# IMP1 (Mitochondrial inner membrane protease subunit 1), Saccharomyces cerevisiae

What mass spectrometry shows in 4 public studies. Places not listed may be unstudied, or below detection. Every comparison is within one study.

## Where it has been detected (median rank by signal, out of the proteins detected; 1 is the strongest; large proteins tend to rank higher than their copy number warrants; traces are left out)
cultured cells: #2900 of 4200 (1 study)

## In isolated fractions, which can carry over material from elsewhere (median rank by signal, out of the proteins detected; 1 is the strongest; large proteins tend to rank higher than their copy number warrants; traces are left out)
cultured cells, mitochondria: #730 of 2800 (1 study)

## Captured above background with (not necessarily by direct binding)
Psd1-His containing complexes from mitochondria of Saccharomyces cerevisiae | Psd1-His vs untagged wild type | 16x (n=4)
streptavidin pull-downs of biotinylated proteins from isolated mitochondria of Saccharomyces cerevisiae | intermembrane space APEX vs no APEX, wild type | quantified only in WT IMS-APEX (n=4)